## ygiM – Uncharacterized protein YgiM in Escherichia coli

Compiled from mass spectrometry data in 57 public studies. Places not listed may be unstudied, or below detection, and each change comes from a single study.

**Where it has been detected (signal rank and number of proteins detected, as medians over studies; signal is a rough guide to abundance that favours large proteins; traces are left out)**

* cultured cells (Escherichia coli with Escherichia virus T7): #720 of 2700 (1 study)
* biofilm: #780 of 2100 (2 studies, 770 to 790)
* adhered cells: #550 of 1000 (1 study)
* cultured cells: #750 of 1900 (44 studies, middle half 600 to 910)
* cultured cells (Escherichia coli with Escherichia phage hildybeyeler): #950 of 2400 (1 study)

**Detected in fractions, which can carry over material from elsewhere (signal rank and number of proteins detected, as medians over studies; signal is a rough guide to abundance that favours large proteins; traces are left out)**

* cultured cells, OOPS interphase: #33 of 470 (1 study)
* cultured cells, membrane vesicles, gradient fraction 5: #180 of 2000 (1 study)
* cultured cells, membrane vesicles, gradient fraction 4: #180 of 2000 (1 study)
* cultured cells, membranes: #190 of 1600 (2 studies, 120 to 250)
* cultured cells, membrane vesicles, gradient fraction 6: #210 of 2000 (1 study)
* cultured cells, membrane vesicles, gradient fraction 3: #200 of 1600 (1 study)
* cultured cells, outer membrane: #100 of 400 (1 study)
* cultured cells, Tris/Triton X-100-soluble fraction: #150 of 820 (1 study)
* cultured cells, membrane vesicles, gradient fraction 7: #270 of 2000 (1 study)
* cultured cells, inclusion bodies: #300 of 1100 (1 study)
* cultured cells, membrane vesicles, gradient fraction 8: #400 of 2000 (1 study)
* cultured cells, insoluble fraction: #420 of 2000 (2 studies, 300 to 550)

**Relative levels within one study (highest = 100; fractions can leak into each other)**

* fractions of cultured cells: membrane vesicles, gradient fraction 4 100, membrane vesicles, gradient fraction 5 94, membrane vesicles, gradient fraction 3 81, membrane vesicles, gradient fraction 6 75, down to membrane vesicles 39
* fractions of cultured cells: Tris/Triton X-100-soluble fraction 100, Tris/SDS-soluble fraction 47

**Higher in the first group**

* biofilms of Escherichia coli strain Ec775 | TMN vs water control | 1.5x (n=4)
* biofilms of Escherichia coli variant TMN_2 derived from strain Ec723 | TMN vs water control | 1.7x (n=4)
* Escherichia coli BW25113 cultures | CP4-57 prophage deletion vs wild type, mid-log in LB | 1.6x (n=3)
* Escherichia coli BW25113 cultures | ssrA deletion vs wild type, mid-log in LB | 1.6x (n=3)
* Escherichia coli BW25113 cultures carrying the pMW118 vector | CP4-57 prophage deletion vs wild type, both with pMW118 vector | 1.7x (n=3)
* Escherichia coli BW25113 cultures carrying the pMW118 vector | ssrA deletion vs wild type, both with pMW118 vector | 1.7x (n=3); this study has 2 more such comparisons
* Escherichia coli W3110 Δrha cells carrying a rhamnose-inducible expression vector, grown in LB | periplasmic hGH production (DsbA signal peptide) vs empty vector | 1.6x (n=3)
* Escherichia coli W3110 Δrha cells carrying a rhamnose-inducible expression vector, grown in LB | periplasmic hGH production (Hbp signal peptide) vs empty vector | 1.8x (n=3)
* Escherichia coli W3110 Δrha cells carrying a rhamnose-inducible expression vector, grown in LB | periplasmic hGH production (OmpA signal peptide) vs empty vector | 2.1x (n=3)
* Escherichia coli W3110 Δrha cells carrying a rhamnose-inducible expression vector, grown in LB | periplasmic hGH production (PhoA signal peptide) vs empty vector | 1.6x (n=3)
* extraintestinal pathogenic Escherichia coli strain UTI89 grown in LB to mid-log phase | miaA deletion vs wild type | 5.1x (n=3)
* OOPS interphase (protein-RNA adducts) from UV-cross-linked Escherichia coli cells | RNase digestion vs no RNase | 3.3x (n=4)
* Escherichia coli K-12 MG1655 cells grown in Gutnick minimal medium and nitrogen-starved for 24 h | hfq deletion vs wild type | 2.8x (n=3)
* human SNU-C5 colorectal cancer cells | EPEC-0 infection (2 h) vs uninfected | 8.6x (n=2)
* human SNU-C5 colorectal cancer cells | EPEC-1 infection (2 h) vs uninfected | 56x (n=2)
* human SNU-C5 colorectal cancer cells | EPEC-2 infection (2 h) vs uninfected | 44x (n=2)
* human SNU-C5 colorectal cancer cells | EPEC-1 TirAA infection (2 h) vs uninfected | 68x (n=2)

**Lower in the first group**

* Escherichia coli K-12 cells growing in LB | 90 min outgrowth vs stationary phase (0 min) | 1.5x (n=2)
* OOPS interphase (protein-RNA adducts) from UV-cross-linked Escherichia coli K-12 DH5α cells grown in M9LB medium | early stationary phase vs exponential phase | 1.5x (n=3)
* Escherichia coli ATCC 25922 grown to early stationary phase in Mueller-Hinton broth | nitroxoline-resistant mutant M10 vs wild type | 1.6x (n=4)
* Escherichia coli K-12 MG1655 cultures | 5x rnpA49 amplification vs rnpA49 parent, both at 40 C | 2.1x (n=2)
* Escherichia coli ATCC 25922 cells grown in LB to early stationary phase | corramycin (0.125x MIC) vs DMSO | 1.6x (n=4)
* engineered formatotrophic Escherichia coli K4 strains carrying the mevalonate pathway plasmid | evolved K4Me2 vs K4e parental strain, during mevalonate production | 3.9x (n=4)
* engineered formatotrophic Escherichia coli K4 strains | evolved K4Me2 vs K4e parental strain | 1.9x (n=3)
* engineered E. coli strain MX203 cultures | 0.5 mM IPTG vs no IPTG, phaB plasmid | 3.1x (n=3)

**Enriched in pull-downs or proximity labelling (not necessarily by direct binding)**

* anti-FLAG pull-downs of peptidisc-reconstituted membrane proteome from Escherichia coli K-12 cells | SecY-SPA pull-down vs control pull-down | quantified only in SecY bait (n=3)

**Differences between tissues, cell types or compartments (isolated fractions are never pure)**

* Escherichia coli K-12 MG1655 cells grown in LB to early stationary phase | Tris/Triton X-100-soluble fraction vs Tris-soluble fraction | quantified only in Triton-soluble (n=3)
* Escherichia coli K-12 MG1655 cells grown in LB to early stationary phase | Tris/SDS-soluble fraction vs Tris-soluble fraction | quantified only in SDS-soluble (n=3)